Trypanosoma cruzi C4B63_38g74 (Elongin-C)

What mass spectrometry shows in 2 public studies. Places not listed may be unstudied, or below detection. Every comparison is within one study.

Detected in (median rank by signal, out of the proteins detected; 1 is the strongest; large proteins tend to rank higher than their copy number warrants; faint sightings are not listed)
• trypomastigotes: rank 1600 of 2300 (1 study)

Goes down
• metacyclic trypomastigotes vs epimastigotes [Trypanosoma cruzi Sylvio X10 metacyclic trypomastigotes purified from culture vs Trypanosoma cruzi Sylvio X10 epimastigotes from axenic culture]: 2× (n=4)
• amastigotes vs epimastigotes [Trypanosoma cruzi Sylvio X10 amastigotes purified from infected H9-C2 cardiomyocyte cultures vs Trypanosoma cruzi Sylvio X10 epimastigotes from axenic culture]: 1.8× (n=4)